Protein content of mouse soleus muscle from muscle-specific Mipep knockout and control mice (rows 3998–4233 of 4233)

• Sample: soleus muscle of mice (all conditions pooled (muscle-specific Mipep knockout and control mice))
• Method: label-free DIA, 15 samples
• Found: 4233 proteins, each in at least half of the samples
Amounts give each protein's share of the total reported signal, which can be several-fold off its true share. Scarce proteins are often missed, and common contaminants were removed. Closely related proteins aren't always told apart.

Gene	Protein name	Amount (ppm)	Found in
Maged1	Melanoma-associated antigen D1	2	13/15
Trmt5	tRNA (guanine(37)-N(1))-methyltransferase	2	14/15
Lonp2	Lon protease homolog 2, peroxisomal	2	13/15
Mon2	Protein MON2 homolog	2	15/15
Angel2	Protein angel homolog 2	2	13/15
S1pr1	Sphingosine 1-phosphate receptor 1	2	15/15
Heatr3	HEAT repeat-containing protein 3	2	11/15
Fam185a	Protein FAM185A	2	13/15
Krt19	Keratin, type I cytoskeletal 19	2	9/15
Stradb	STE20-related kinase adapter protein beta	2	10/15
Nup210	Nuclear pore membrane glycoprotein 210	2	15/15
P33monox	Putative monooxygenase p33MONOX	2	13/15
Mtrf1l	Peptide chain release factor 1-like, mitochondrial	2	10/15
Taok1	Serine/threonine-protein kinase TAO1	1.9	14/15
Adck5	Uncharacterized aarF domain-containing protein kinase 5	1.9	10/15
Aspa	Aspartoacylase	1.9	14/15
Nckipsd	NCK-interacting protein with SH3 domain	1.9	13/15
Cask	Peripheral plasma membrane protein CASK	1.9	15/15
Tfcp2	Alpha-globin transcription factor CP2	1.9	14/15
Mief2	Mitochondrial dynamics protein MID49	1.9	8/15
Polr2m	DNA-directed RNA polymerase II subunit GRINL1A	1.9	14/15
Tra2a	Transformer-2 protein homolog alpha	1.9	8/15
Crppa	D-ribitol-5-phosphate cytidylyltransferase	1.9	15/15
Ppp6r2	Serine/threonine-protein phosphatase 6 regulatory subunit 2	1.9	14/15
Cdc23	Cell division cycle protein 23 homolog	1.9	15/15
Cog1	Conserved oligomeric Golgi complex subunit 1	1.9	13/15
Scd2/Scd1/Scd3	Stearoyl-CoA desaturase 2	1.9	11/15
Rrp12	RRP12-like protein	1.9	15/15
Mfsd3	Major facilitator superfamily domain-containing protein 3	1.9	15/15
Dcp1a	mRNA-decapping enzyme 1A	1.9	13/15
Rap2a	Ras-related protein Rap-2a	1.9	14/15
Trim47	E3 ubiquitin-protein ligase TRIM47	1.8	13/15
Trappc2	Trafficking protein particle complex subunit 2	1.8	13/15
Acsl4	Long-chain-fatty-acid--CoA ligase 4	1.8	12/15
Vps39	Vam6/Vps39-like protein	1.8	13/15
Nt5m	5'(3')-deoxyribonucleotidase, mitochondrial	1.8	11/15
Nelfb	Negative elongation factor B	1.8	14/15
Mthfd1l	Monofunctional C1-tetrahydrofolate synthase, mitochondrial	1.8	13/15
Psme4	Proteasome activator complex subunit 4	1.8	15/15
F10	Coagulation factor X	1.8	11/15
Thoc2	THO complex subunit 2	1.8	15/15
Cstf1	Cleavage stimulation factor subunit 1	1.8	11/15
Slc9a1	Sodium/hydrogen exchanger 1	1.8	10/15
Ppp1r8	Nuclear inhibitor of protein phosphatase 1	1.7	13/15
Casp6	Caspase-6	1.7	13/15
Haghl	Hydroxyacylglutathione hydrolase-like protein	1.7	14/15
Reps1	RalBP1-associated Eps domain-containing protein 1	1.7	12/15
Acss3	Acyl-CoA synthetase short-chain family member 3, mitochondrial	1.7	8/15
Pstpip2	Proline-serine-threonine phosphatase-interacting protein 2	1.7	10/15
Mpdu1	Mannose-P-dolichol utilization defect 1 protein	1.7	14/15
Q922M7	Ashwin	1.7	14/15
Arfgap3	ADP-ribosylation factor GTPase-activating protein 3	1.7	15/15
Ube2l6	Ubiquitin/ISG15-conjugating enzyme E2 L6	1.7	9/15
Fmo5	Flavin-containing monooxygenase 5	1.7	15/15
Cdc123	Translation initiation factor eIF2 assembly protein	1.7	11/15
Plcg1	1-phosphatidylinositol 4,5-bisphosphate phosphodiesterase gamma-1	1.7	9/15
Smug1	Single-strand selective monofunctional uracil DNA glycosylase	1.7	12/15
Znf185	Zinc finger protein 185	1.7	10/15
Ptprm	Receptor-type tyrosine-protein phosphatase mu	1.7	11/15
Mocs1	Molybdenum cofactor biosynthesis protein 1	1.7	11/15
Elp4	Elongator complex protein 4	1.7	14/15
Gtpbp10	GTP-binding protein 10	1.7	14/15
Ankrd23	Ankyrin repeat domain-containing protein 23	1.7	15/15
Cog5	Conserved oligomeric Golgi complex subunit 5	1.7	9/15
Ranbp9	Ran-binding protein 9	1.7	13/15
Gk	Glycerol kinase	1.7	8/15
Slc25a40	Mitochondrial glutathione transporter SLC25A40	1.6	15/15
Bnip2	BCL2/adenovirus E1B 19 kDa protein-interacting protein 2	1.6	15/15
Homer3	Homer protein homolog 3	1.6	12/15
Sdf2l1	Stromal cell-derived factor 2-like protein 1	1.6	8/15
Kif13a	Kinesin-like protein KIF13A	1.6	15/15
Ncdn	Neurochondrin	1.6	11/15
Prpf31	U4/U6 small nuclear ribonucleoprotein Prp31	1.6	8/15
Vps18	Vacuolar protein sorting-associated protein 18 homolog	1.6	11/15
Dph2	2-(3-amino-3-carboxypropyl)histidine synthase subunit 2	1.6	12/15
Plod3	Multifunctional procollagen lysine hydroxylase and glycosyltransferase LH3	1.6	8/15
Tfb2m	Dimethyladenosine transferase 2, mitochondrial	1.6	13/15
Rab31	Ras-related protein Rab-31	1.6	9/15
Iqsec1	IQ motif and SEC7 domain-containing protein 1	1.6	13/15
Nfkb2	Nuclear factor NF-kappa-B p100 subunit	1.6	13/15
Coa6	Cytochrome c oxidase assembly factor 6 homolog	1.6	8/15
Tdrd3	Tudor domain-containing protein 3	1.6	11/15
Myo1g	Unconventional myosin-Ig	1.6	11/15
Smarca4	SWI/SNF-related matrix-associated actin-dependent regulator of chromatin subfamily A member 4	1.6	11/15
Alg14	UDP-N-acetylglucosamine transferase subunit ALG14	1.6	12/15
Cyp4b1	Cytochrome P450 4B1	1.6	13/15
Myct1	Myc target protein 1	1.6	8/15
Alg3	Dol-P-Man:Man(5)GlcNAc(2)-PP-Dol alpha-1,3-mannosyltransferase	1.6	15/15
F8a1	40-kDa huntingtin-associated protein	1.6	8/15
Ccn2	CCN family member 2	1.5	9/15
Dnmt1	DNA (cytosine-5)-methyltransferase 1	1.5	14/15
Rps6ka4	Ribosomal protein S6 kinase alpha-4	1.5	13/15
Fv4	Retrovirus-related Env polyprotein from Fv-4 locus	1.5	14/15
Stat6	Signal transducer and transcription activator 6	1.5	15/15
Appl2	DCC-interacting protein 13-beta	1.5	9/15
Tjap1	Tight junction-associated protein 1	1.5	11/15
Xrcc6	X-ray repair cross-complementing protein 6	1.5	15/15
Scrib	Protein scribble homolog	1.5	13/15
Ap1s1	AP-1 complex subunit sigma-1A	1.5	14/15
Hgfac	Hepatocyte growth factor activator serine protease	1.5	9/15
Shc1	SHC-transforming protein 1	1.5	14/15
Pex12	Peroxisome assembly protein 12	1.5	12/15
Stx5	Syntaxin-5	1.5	11/15
Smndc1	Survival of motor neuron-related-splicing factor 30	1.5	11/15
Cog6	Conserved oligomeric Golgi complex subunit 6	1.5	8/15
Umps	Uridine 5'-monophosphate synthase	1.5	14/15
Pald1	Paladin	1.5	10/15
Pxmp4	Peroxisomal membrane protein 4	1.5	14/15
Relch	RAB11-binding protein RELCH	1.4	13/15
Arhgap35	Rho GTPase-activating protein 35	1.4	15/15
Frmd4a	FERM domain-containing protein 4A	1.4	11/15
Ltbp1	Latent-transforming growth factor beta-binding protein 1	1.4	11/15
Gigyf2	GRB10-interacting GYF protein 2	1.4	13/15
Khk	Ketohexokinase	1.4	8/15
Ctdp1	RNA polymerase II subunit A C-terminal domain phosphatase	1.4	13/15
Masp2	Mannan-binding lectin serine protease 2	1.4	13/15
Golim4	Golgi integral membrane protein 4	1.4	12/15
Gtf2f1	General transcription factor IIF subunit 1	1.4	10/15
Prkd2	Serine/threonine-protein kinase D2	1.4	14/15
Timm10b	Mitochondrial import inner membrane translocase subunit Tim10 B	1.4	15/15
Ppcdc	Phosphopantothenoylcysteine decarboxylase	1.4	15/15
Dis3l2	DIS3-like exonuclease 2	1.4	12/15
Impact	Protein IMPACT	1.4	15/15
Mical3	[F-actin]-monooxygenase MICAL3	1.3	14/15
Cep170	Centrosomal protein of 170 kDa	1.3	11/15
Rpap3	RNA polymerase II-associated protein 3	1.3	11/15
Znf512	Zinc finger protein 512	1.3	10/15
Ikbkg	NF-kappa-B essential modulator	1.3	8/15
Dnajc15	DnaJ homolog subfamily C member 15	1.3	10/15
Exosc5	Exosome complex component RRP46	1.3	15/15
Zfr	Zinc finger RNA-binding protein	1.3	12/15
Mvb12b	Multivesicular body subunit 12B	1.3	14/15
Arhgef40	Rho guanine nucleotide exchange factor 40	1.3	15/15
Dab2ip	Disabled homolog 2-interacting protein	1.3	8/15
Ina	Alpha-internexin	1.3	12/15
Ctu2	Cytoplasmic tRNA 2-thiolation protein 2	1.3	13/15
Pklr	Pyruvate kinase PKLR	1.3	9/15
Ltn1	E3 ubiquitin-protein ligase listerin	1.3	13/15
Maea	E3 ubiquitin-protein transferase MAEA	1.3	9/15
Cdh15	Cadherin-15	1.2	12/15
Mtfmt	Methionyl-tRNA formyltransferase, mitochondrial	1.2	15/15
Farp1	FERM, ARHGEF and pleckstrin domain-containing protein 1	1.2	14/15
Nup188	Nucleoporin NUP188	1.2	14/15
Stk3	Serine/threonine-protein kinase 3	1.2	11/15
Rnf214	RING finger protein 214	1.2	8/15
Smarcad1	SWI/SNF-related matrix-associated actin-dependent regulator of chromatin subfamily A containing DEAD/H box 1	1.2	12/15
Trio	Triple functional domain protein	1.2	15/15
Me2	NAD-dependent malic enzyme, mitochondrial	1.2	11/15
Higd2a	HIG1 domain family member 2A	1.2	13/15
Casc3	Protein CASC3	1.2	9/15
Upf2	Regulator of nonsense transcripts 2	1.2	14/15
Ubr2	E3 ubiquitin-protein ligase UBR2	1.2	10/15
Tsc22d1	TSC22 domain family protein 1	1.2	8/15
Hif1an	Hypoxia-inducible factor 1-alpha inhibitor	1.1	8/15
Zfand6	AN1-type zinc finger protein 6	1.1	8/15
P01843	Ig lambda-1 chain C region	1.1	9/15
Ilkap	Integrin-linked kinase-associated serine/threonine phosphatase 2C	1.1	9/15
Cdc42bpb	Serine/threonine-protein kinase MRCK beta	1.1	13/15
Senp8	Sentrin-specific protease 8	1.1	10/15
Dtx3l	E3 ubiquitin-protein ligase DTX3L	1.1	15/15
Pdxdc1	Pyridoxal-dependent decarboxylase domain-containing protein 1	1.1	13/15
Mknk1	MAP kinase-interacting serine/threonine-protein kinase 1	1.1	12/15
Sgf29	SAGA-associated factor 29	1.1	13/15
Sec23b	Protein transport protein Sec23B	1.1	9/15
Itm2b	Integral membrane protein 2B	1.1	9/15
Mon1a	Vacuolar fusion protein MON1 homolog A	1.1	9/15
Tle5	TLE family member 5	1	13/15
Ptprg	Receptor-type tyrosine-protein phosphatase gamma	1	15/15
Polr2a	DNA-directed RNA polymerase II subunit RPB1	1	13/15
Pik3c3	Phosphatidylinositol 3-kinase catalytic subunit type 3	1	12/15
Notch2	Neurogenic locus notch homolog protein 2	1	11/15
Usp8	Ubiquitin carboxyl-terminal hydrolase 8	1	13/15
Pip4k2c	Phosphatidylinositol 5-phosphate 4-kinase type-2 gamma	1	10/15
Fut8	Alpha-(1,6)-fucosyltransferase	1	12/15
Cops7b	COP9 signalosome complex subunit 7b	1	14/15
Crym	Ketimine reductase mu-crystallin	1	8/15
Tubgcp2	Gamma-tubulin complex component 2	0.99	14/15
Wdr18	WD repeat-containing protein 18	0.98	9/15
Ncf2	Neutrophil cytosol factor 2	0.96	12/15
Htt	Huntingtin	0.96	9/15
Utp14a	U3 small nucleolar RNA-associated protein 14 homolog A	0.95	9/15
Dock7	Dedicator of cytokinesis protein 7	0.95	12/15
Pnpla7	Patatin-like phospholipase domain-containing protein 7	0.94	8/15
Ifit3	Interferon-induced protein with tetratricopeptide repeats 3	0.93	11/15
Col26a1	Collagen alpha-1(XXVI) chain	0.92	9/15
Pgghg	Protein-glucosylgalactosylhydroxylysine glucosidase	0.92	11/15
Abhd4	(Lyso)-N-acylphosphatidylethanolamine lipase	0.91	10/15
Srpk2	SRSF protein kinase 2	0.9	12/15
Rtn1	Reticulon-1	0.9	8/15
Itch	E3 ubiquitin-protein ligase Itchy	0.89	12/15
Zyg11b	Protein zyg-11 homolog B	0.87	14/15
Washc2	WASH complex subunit 2	0.84	10/15
C9	Complement component C9	0.84	8/15
Polg2	DNA polymerase subunit gamma-2	0.82	14/15
Manba	Beta-mannosidase	0.82	10/15
Aktip	AKT-interacting protein	0.81	13/15
Ipo11	Importin-11	0.81	10/15
Tcp11l1	T-complex protein 11-like protein 1	0.81	11/15
Slc66a3	Solute carrier family 66 member 3	0.8	10/15
Kptn	KICSTOR complex protein kaptin	0.78	9/15
Mast2	Microtubule-associated serine/threonine-protein kinase 2	0.78	9/15
Slc4a7	Sodium bicarbonate cotransporter 3	0.77	11/15
Rgl2	Ral guanine nucleotide dissociation stimulator-like 2	0.77	11/15
Xpo5	Exportin-5	0.75	8/15
Itpr3	Inositol 1,4,5-trisphosphate-gated calcium channel ITPR3	0.75	11/15
Sec24a	Protein transport protein Sec24A	0.73	13/15
Iigp1	Interferon-inducible GTPase 1	0.72	8/15
Adcy2	Adenylate cyclase type 2	0.7	8/15
Tor3a	Torsin-3A	0.7	11/15
Lrrc8c	Volume-regulated anion channel subunit LRRC8C	0.7	12/15
Pten	Phosphatidylinositol 3,4,5-trisphosphate 3-phosphatase and dual-specificity protein phosphatase PTEN	0.68	10/15
Nudt12	NAD-capped RNA hydrolase NUDT12	0.68	9/15
Cog8	Conserved oligomeric Golgi complex subunit 8	0.67	11/15
Rpap1	RNA polymerase II-associated protein 1	0.65	12/15
Adcy9	Adenylate cyclase type 9	0.64	8/15
Cbl	E3 ubiquitin-protein ligase CBL	0.62	10/15
Mycbp2	E3 ubiquitin-protein ligase MYCBP2	0.62	14/15
Q9CYI0	Protein Njmu-R1	0.62	13/15
Ccdc9b	Coiled-coil domain-containing protein 9B	0.61	9/15
Ttc9c	Tetratricopeptide repeat protein 9C	0.6	8/15
Capn5	Calpain-5	0.59	13/15
Cyb5r2	NADH-cytochrome b5 reductase 2	0.55	8/15
Spns1	Protein spinster homolog 1	0.52	13/15
Gimap8	GTPase IMAP family member 8	0.51	10/15
Wdr91	WD repeat-containing protein 91	0.49	8/15
Siglec1	Sialoadhesin	0.46	8/15
Riox2	Ribosomal oxygenase 2	0.45	9/15
Zfpl1	Zinc finger protein-like 1	0.43	10/15
Tlk2	Serine/threonine-protein kinase tousled-like 2	0.41	15/15
Dgki	Diacylglycerol kinase iota	0.39	8/15
Agpat5	1-acyl-sn-glycerol-3-phosphate acyltransferase epsilon	0.36	9/15
Mbd3	Methyl-CpG-binding domain protein 3	0.35	11/15
Alox15	Polyunsaturated fatty acid lipoxygenase ALOX15	0.35	8/15
Mlx	Max-like protein X	0.32	8/15
Dnase1l1	Deoxyribonuclease-1-like 1	0.29	8/15
Iws1	Protein IWS1 homolog	0.29	8/15